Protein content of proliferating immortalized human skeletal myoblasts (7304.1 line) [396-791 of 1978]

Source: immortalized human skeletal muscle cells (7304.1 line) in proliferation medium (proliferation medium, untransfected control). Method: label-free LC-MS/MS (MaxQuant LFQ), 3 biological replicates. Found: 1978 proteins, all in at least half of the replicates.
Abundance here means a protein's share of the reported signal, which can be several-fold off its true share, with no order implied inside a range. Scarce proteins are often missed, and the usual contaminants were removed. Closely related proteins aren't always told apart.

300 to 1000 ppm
  APMAP [Q9HDC9]
  BZW1 [Q7L1Q6]
  CAPNS1 [P04632]
  CAV1 [Q03135]
  CYCS [P99999]
  DHX9 [Q08211]
  EIF2S1 [P05198]
  EIF2S3/EIF2S3B [P41091]
  FKBP3 [Q00688]
  G3BP1 [Q13283]
  H1-5 [P16401]
  HMGB2 [P26583]
  NARS1 [O43776]
  PDLIM3 [Q53GG5]
  PPP1CB [P62140]
  PSMB5 [P28074]
  PSMC2 [P35998]
  PSMC5 [P62195]
  RPL23 [P62829]
  RPS15 [P62841]
  RPS17 [P08708]
  WARS1 [P23381]

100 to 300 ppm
  ACAA2 [P42765]
  ACAT1 [P24752]
  ACOT7 [O00154]
  ACSL3 [O95573]
  ACTR1A [P61163]
  ADH5 [P11766]
  ADSL [P30566]
  AGPS [O00116]
  AIMP1 [Q12904]
  AK1 [P00568]
  AK2 [P54819]
  AK4 [P27144]
  AKR1A1 [P14550]
  AKR7A2 [O43488]
  ALDH18A1 [P54886]
  ALDH7A1 [P49419]
  ALDH9A1 [P49189]
  ALPL [P05186]
  ANP32B [Q92688]
  ANXA11 [P50995]
  AP2A2 [O94973]
  AP2M1 [Q96CW1]
  AP3B1 [O00203]
  AP3D1 [O14617]
  APRT [P07741]
  ARF4 [P18085]
  ARHGAP1 [Q07960]
  ARHGEF2 [Q92974]
  ARL3 [P36405]
  ARPC1A [Q92747]
  ARPC1B [O15143]
  ARPC3 [O15145]
  ARPC5 [O15511]
  ASNS [P08243]
  ATL3 [Q6DD88]
  ATOX1 [O00244]
  ATP1A1 [P05023]
  ATP2A2 [P16615]
  ATP5F1C [P36542]
  ATP5PO [P48047]
  ATP6V1B2 [P21281]
  ATXN10 [Q9UBB4]
  BANF1 [O75531]
  BCAP31 [P51572]
  BCAT1 [P54687]
  BIN1 [O00499]
  BLVRA [P53004]
  BSG [P35613]
  BTF3 [P20290]
  BUB3 [O43684]
  CACYBP [Q9HB71]
  CAD [P27708]
  CAPN1 [P07384]
  CAPZA2 [P47755]
  CARS1 [P49589]
  CAST [P20810]
  CCAR2 [Q8N163]
  CD44 [P16070]
  CD81 [P60033]
  CDC37 [Q16543]
  CDK1 [P06493]
  CDK4 [P11802]
  CDV3 [Q9UKY7]
  CFL2 [Q9Y281]
  CKAP5 [Q14008]
  CLTA [P09496]
  CMPK1 [P30085]
  CNDP2 [Q96KP4]
  COL1A1 [P02452]
  COL1A2 [P08123]
  COL6A1 [P12109]
  COLGALT1 [Q8NBJ5]
  COPS4 [Q9BT78]
  COPZ1 [P61923]
  CORO1B [Q9BR76]
  COTL1 [Q14019]
  CPNE1 [Q99829]
  CRIP2 [P52943]
  CRYAB [P02511]
  CSDE1 [O75534]
  CSTB [P04080]
  CTNNA1 [P35221]
  CTNNB1 [P35222]
  CTTN [Q14247]
  CYB5R1 [Q9UHQ9]
  CYFIP1 [Q7L576]
  DBN1 [Q16643]
  DBNL [Q9UJU6]
  DCTN1 [Q14203]
  DDB1 [Q16531]
  DDOST [P39656]
  DDT/DDTL [P30046]
  DDX3X/DDX3Y [O00571]
  DDX5 [P17844]
  DDX6 [P26196]
  DECR1 [Q16698]
  DHX15 [O43143]
  DLD [P09622]
  DLST [P36957]
  DNAJA1 [P31689]
  DNM1L [O00429]
  DNM2 [P50570]
  DPP3 [Q9NY33]
  DSTN [P60981]
  DYNC1I2 [Q13409]
  DYNC1LI2 [O43237]
  DYNLL1/DYNLL2 [P63167]
  DYNLRB1 [Q9NP97]
  ECH1 [Q13011]
  ECHS1 [P30084]
  ECPAS [Q5VYK3]
  EFHD2 [Q96C19]
  EHD1 [Q9H4M9]
  EIF1AX/EIF1AY [P47813]
  EIF2S2 [P20042]
  EIF3D [O15371]
  EIF3E [P60228]
  EIF3F [O00303]
  EIF3G [O75821]
  EIF3M [Q7L2H7]
  EIF4A3 [P38919]
  EIF4B [P23588]
  EIF4E [P06730]
  EIF4G2 [P78344]
  EIF4H [Q15056]
  EIF5 [P55010]
  EIF5B [O60841]
  EIF6 [P56537]
  ELOC [Q15369]
  EPB41L2 [O43491]
  EPS8 [Q12929]
  ERGIC1 [Q969X5]
  ERP29 [P30040]
  ESYT1 [Q9BSJ8]
  ETF1 [P62495]
  ETFA [P13804]
  EZR [P15311]
  FAM114A1 [Q8IWE2]
  FARSB [Q9NSD9]
  FBN1 [P35555]
  FH [P07954]
  FHL2 [Q14192]
  FKBP10 [Q96AY3]
  FLII [Q13045]
  FTH1 [P02794]
  FUBP1 [Q96AE4]
  GART [P22102]
  GFPT1 [Q06210]
  GLO1 [Q04760]
  GLS [O94925]
  GMPS [P49915]
  GOT1 [P17174]
  GPX1 [P07203]
  GRHPR [Q9UBQ7]
  GSPT1/GSPT2 [P15170]
  GYS1 [P13807]
  HADH [Q16836]
  HADHB [P55084]
  HARS1 [P12081]
  HDGF [P51858]
  HMGB3 [O15347]
  HNRNPA3 [P51991]
  HNRNPC [P07910]
  HNRNPF [P52597]
  HNRNPH1 [P31943]
  HSD17B10 [Q99714]
  HSP90AB2P [Q58FF8]
  HSPH1 [Q92598]
  HUWE1 [Q7Z6Z7]
  IDH1 [O75874]
  IGF2R [P11717]
  IPO4 [Q8TEX9]
  ITGA7 [Q13683]
  ITGAV [P06756]
  JPT1 [Q9UK76]
  KARS1 [Q15046]
  KLC1 [Q07866]
  KPNA2 [P52292]
  KTN1 [Q86UP2]
  LAP3 [P28838]
  LGALS3 [P17931]
  LIMA1 [Q9UHB6]
  LIMS1/LIMS2 [P48059]
  LMAN1 [P49257]
  LMO7 [Q8WWI1]
  LRRC47 [Q8N1G4]
  LRRFIP1 [Q32MZ4]
  LTA4H [P09960]
  MANF [P55145]
  MAP1A [P78559]
  MAP2K1 [Q02750]
  MAPK1 [P28482]
  MARCKS [P29966]
  MARS1 [P56192]
  MATR3 [P43243]
  MCM2 [P49736]
  MCM4 [P33991]
  MCM7 [P33993]
  MICAL1 [Q8TDZ2]
  MRC2 [Q9UBG0]
  MRPL44 [Q9H9J2]
  MTAP [Q13126]
  MTPN [P58546]
  MYH10 [P35580]
  MYL1 [P05976]
  MYL4 [P12829]
  MYO1B [O43795]
  MYOF [Q9NZM1]
  NAA15 [Q9BXJ9]
  NANS [Q9NR45]
  NAP1L4 [Q99733]
  NASP [P49321]
  NCKAP1 [Q9Y2A7]
  NEDD8 [Q15843]
  NEXN [Q0ZGT2]
  NSF [P46459]
  NSFL1C [Q9UNZ2]
  NUCB1 [Q02818]
  NUDT21 [O43809]
  NUDT5 [Q9UKK9]
  NUTF2 [P61970]
  OAT [P04181]
  OLA1 [Q9NTK5]
  PACSIN2 [Q9UNF0]
  PAFAH1B2 [P68402]
  PAK2 [Q13177]
  PALM2AKAP2 [Q9Y2D5]
  PARVA [Q9NVD7]
  PCMT1 [P22061]
  PDAP1 [Q13442]
  PDCD5 [O14737]
  PDCD6 [O75340]
  PDLIM4 [P50479]
  PDLIM5 [Q96HC4]
  PEA15 [Q15121]
  PFAS [O15067]
  PFKL [P17858]
  PFN2 [P35080]
  PGLS [O95336]
  PGRMC2 [O15173]
  PHB1 [P35232]
  PHB2 [Q99623]
  PHPT1 [Q9NRX4]
  PLS3 [P13797]
  POFUT1 [Q9H488]
  POR [P16435]
  PPA1 [Q15181]
  PPP1R7 [Q15435]
  PPP2CA [P67775]
  PPP3CA [Q08209]
  PPP5C [P53041]
  PRDX2 [P32119]
  PRKACA [P17612]
  PRKAR2A [P13861]
  PRMT1 [Q99873]
  PSMA2 [P25787]
  PSMA3 [P25788]
  PSMA4 [P25789]
  PSMA5 [P28066]
  PSMB1 [P20618]
  PSMB2 [P49721]
  PSMB3 [P49720]
  PSMB6 [P28072]
  PSMC1 [P62191]
  PSMC3 [P17980]
  PSMC4 [P43686]
  PSMD1 [Q99460]
  PSMD12 [O00232]
  PSMD14 [O00487]
  PSMD4 [P55036]
  PSMD6 [Q15008]
  PSMD7 [P51665]
  PSMD8 [P48556]
  PSME1 [Q06323]
  PTGES3 [Q15185]
  PTMS [P20962]
  PUF60 [Q9UHX1]
  PXN [P49023]
  QARS1 [P47897]
  QKI [Q96PU8]
  RAB10 [P61026]
  RAB11B/RAB11A [Q15907]
  RAB14 [P61106]
  RAB1B [Q9H0U4]
  RAB2A [P61019]
  RAB5C [P51148]
  RAB7A [P51149]
  RAC1/RAC2/RAC3 [P63000]
  RAP1B/RAP1BL/RAP1A [P61224]
  RAP1GDS1 [P52306]
  RBBP7 [Q16576]
  RCC2 [Q9P258]
  RCN3 [Q96D15]
  RECQL [P46063]
  REEP5 [Q00765]
  RHOA [P61586]
  RO60 [P10155]
  RPL13A [P40429]
  RPL31 [P62899]
  RPL32 [P62910]
  RPL34 [P49207]
  RPL35A [P18077]
  RPL37A [P61513]
  RPS21 [P63220]
  RPS24 [P62847]
  RPS26/RPS26P11 [P62854]
  RPS27 [P42677]
  RPS5 [P46782]
  RRBP1 [Q9P2E9]
  RRM1 [P23921]
  RTCB [Q9Y3I0]
  RUVBL1 [Q9Y265]
  RUVBL2 [Q9Y230]
  S100A10 [P60903]
  SAR1A [Q9NR31]
  SARS1 [P49591]
  SBDS [Q9Y3A5]
  SCARB2 [Q14108]
  SCP2 [P22307]
  SCRN1 [Q12765]
  SEC24D [O94855]
  SERPINB6 [P35237]
  SERPINE1 [P05121]
  SET/SETSIP [Q01105]
  SF3B3 [Q15393]
  SGTA [O43765]
  SH3GL1 [Q99961]
  SLC25A3 [Q00325]
  SNRNP200 [O75643]
  SNRPD1 [P62314]
  SRM [P19623]
  SRPRB [Q9Y5M8]
  SRSF7 [Q16629]
  SSBP1 [Q04837]
  SSR4 [P51571]
  ST13/ST13P4/ST13P5 [P50502]
  STAT1 [P42224]
  STT3A [P46977]
  SUB1 [P53999]
  TARDBP [Q13148]
  TARS1 [P26639]
  TFRC [P02786]
  TMED10 [P49755]
  TMEM43 [Q9BTV4]
  TMOD3 [Q9NYL9]
  TNKS1BP1 [Q9C0C2]
  TNPO1 [Q92973]
  TNS3 [Q68CZ2]
  TPD52L2 [O43399]
  TPP1 [O14773]
  TPP2 [P29144]
  TPR [P12270]
  TRAP1 [Q12931]
  TSN [Q15631]
  TWF1 [Q12792]
  TWF2 [Q6IBS0]
  TXN [P10599]
  TXNDC17 [Q9BRA2]
  TXNL1 [O43396]
  UBA2 [Q9UBT2]
  UBAP2L [Q14157]
  UBE2L3 [P68036]
  UBE2V1 [Q13404]
  UPF1 [Q92900]
  USP14 [P54578]
  USP5 [P45974]
  USP9X [Q93008]
  VAPA [Q9P0L0]
  VASP [P50552]
  VAT1 [Q99536]
  VDAC1 [P21796]
  VDAC2 [P45880]
  VPS35 [Q96QK1]
  XPNPEP1 [Q9NQW7]